== 4-coumarate--CoA ligase (OsJ_10547), Oryza sativa ==

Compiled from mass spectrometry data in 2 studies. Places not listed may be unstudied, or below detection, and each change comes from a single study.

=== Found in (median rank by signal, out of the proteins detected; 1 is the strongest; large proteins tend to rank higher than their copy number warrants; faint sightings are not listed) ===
• seed: rank 1800 of 6000 (1 study)
• leaf: rank 2800 of 7700 (2 studies, 1100 to 4500)

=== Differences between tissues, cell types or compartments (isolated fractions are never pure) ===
• seed vs leaf — Oryza sativa — 1.7x lower (n=3)